**Methyltransferase (At3g28460), Arabidopsis thaliana [AT3G28460]**

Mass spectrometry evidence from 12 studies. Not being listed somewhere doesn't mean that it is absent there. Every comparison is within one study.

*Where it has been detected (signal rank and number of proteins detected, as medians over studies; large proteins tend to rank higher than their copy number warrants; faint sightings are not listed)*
* seedling [rank 2700 of 6000 (6 studies, 1600 to 4300)]
* whole plant [rank 3600 of 8500 (2 studies, 3300 to 3800)]

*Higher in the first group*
* leaves of 5-week-old Arabidopsis thaliana Col-0 plants | 8 h high light vs normal light | quantified only in WT 8 h HL (n=4)
* seeds of Arabidopsis thaliana accession Col-0 | imbibed (48 h) vs after-ripened seeds, monosomal fraction | quantified only in Col IM mono (n=3)
* whole seedlings of Arabidopsis thaliana Col-0 grown 3 days in the dark | 24 h white light vs 0 h (etiolated) | 2.1× (n=3)
* 3-day-old Arabidopsis thaliana seedlings | heterozygous uS10c deletion vs wild type | 5.7× (n=3)

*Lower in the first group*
* seeds of Arabidopsis thaliana accession Cvi-0 vs seeds of Arabidopsis thaliana accession Col-0 | Cvi-0 vs Col-0, imbibed seeds, monosomal fraction | 6.9× (n=3)
* seeds of Arabidopsis thaliana accession Cvi-0 vs seeds of Arabidopsis thaliana accession Col-0 | Cvi-0 vs Col-0, imbibed seeds, polysomal fraction | 6.2× (n=3)
* whole Arabidopsis thaliana plants | var1-1 mutant vs wild type, under cold stress at 12 °C | 1.6× (n=3)
* Arabidopsis thaliana plants | nitrogen starvation vs control with nitrogen, in atg5 knockout | 1.9× (n=4)

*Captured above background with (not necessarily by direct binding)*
* anti-GFP pull-downs from leaves of adult Arabidopsis thaliana plants inoculated with Pseudomonas syringae pv. tomato DC3000 (HopZ1a) | YFP-RH3 pull-down vs untransformed control, Pst DC3000 (HopZ1a) inoculated | quantified only in RH3 HopZ1a (n=3)